Title: TG 18:2_36:4

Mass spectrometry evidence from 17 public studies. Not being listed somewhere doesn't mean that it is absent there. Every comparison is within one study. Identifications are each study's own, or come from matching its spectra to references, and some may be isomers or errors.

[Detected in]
- blood plasma (Homo sapiens); 4 studies
- liver (Mus musculus); 2 studies
- blood serum (Bos taurus); 1 study
- blood serum (Homo sapiens); 1 study
- adipose stem cells (Homo sapiens); 1 study
- umbilical cord blood plasma (Homo sapiens); 1 study
- MCF-7 cells (Homo sapiens); 1 study
- T-47D cells (Homo sapiens); 1 study
- A549 cells (Homo sapiens); 1 study
- liver tumor (Mus musculus); 1 study
- blood plasma (Mus musculus); 1 study
- white adipose tissue (Myotis lucifugus); 1 study
- liver (Rattus norvegicus); 1 study

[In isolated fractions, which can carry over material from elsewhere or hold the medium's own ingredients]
- SH-SY5Y cells, endolysosomes (Homo sapiens); 1 study

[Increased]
- long-chain triglyceride ketogenic diet vs control diet — plasma of mice bearing A375 human melanoma xenografts — 3.5× (n=11)
- LCT-MCT ketogenic diet vs control diet — plasma of mice bearing A375 human melanoma xenografts — 3.6× (n=10)
- long-chain triglyceride ketogenic diet vs control diet — plasma of mice bearing WM3000 human melanoma xenografts — 2.6× (n=12)
- LCT-MCT ketogenic diet vs control diet — plasma of mice bearing WM3000 human melanoma xenografts — 2.6× (n=12); this study has 2 more such comparisons
- TLR2 ligand (48 h) vs no ligand, both preloaded with acetylated LDL — bone marrow-derived macrophages from male C57BL/6J mice — 1.8× (n=4)
- TLR3 ligand (48 h) vs no ligand, both preloaded with acetylated LDL — bone marrow-derived macrophages from male C57BL/6J mice — 6.5× (n=4)
- TLR4 ligand (48 h) vs no ligand, both preloaded with acetylated LDL — bone marrow-derived macrophages from male C57BL/6J mice — 24× (n=4)
- TLR7 ligand (48 h) vs no ligand, both preloaded with acetylated LDL — bone marrow-derived macrophages from male C57BL/6J mice — 17× (n=4)
- TLR9 ligand (48 h) vs no ligand, both preloaded with acetylated LDL — bone marrow-derived macrophages from male C57BL/6J mice — 2.4× (n=4)
- giredestrant (1 nM, 7 days) vs DMSO — human MCF-7 breast cancer cells — 2.1× (n=4)
- giredestrant plus palbociclib (7 days) vs DMSO — human MCF-7 breast cancer cells — 5.8× (n=4)

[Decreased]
- chronic 10% CCl4 vs olive oil control — liver of adult male mice — 1.7× (n=6)